Title: Glutamine synthetase (glnA) in Streptomyces coelicolor

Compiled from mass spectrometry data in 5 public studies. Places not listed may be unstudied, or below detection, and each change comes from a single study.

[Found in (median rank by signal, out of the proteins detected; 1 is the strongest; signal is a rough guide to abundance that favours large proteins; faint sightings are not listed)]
cultured cells  no. 41 of 1900 (4 studies, 12 to 140)

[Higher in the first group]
65 h vs 33 h after inoculation (after vs before phosphate depletion), in mycelium of Streptomyces coelicolor M1152 from batch fermentations: 1.6x (n=3)

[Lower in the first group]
M1152 vs M145 at 33 h after inoculation, in mycelium of Streptomyces coelicolor M1152 from batch fermentations vs mycelium of Streptomyces coelicolor M145 from batch fermentations: 2.2x (n=3)
wblC deletion vs wild type, both treated with tetracycline, in 70S ribosome fractions from Streptomyces coelicolor A3(2) wblC deletion mutant cells vs 70S ribosome fractions from wild-type Streptomyces coelicolor A3(2) cells: 2.1x (n=4)
atrA overexpression vs empty vector, both in scbA deletion strain, 27 h, in Streptomyces coelicolor A3(2) scbA deletion strains grown on solid 79NG medium: 1.7x (n=3)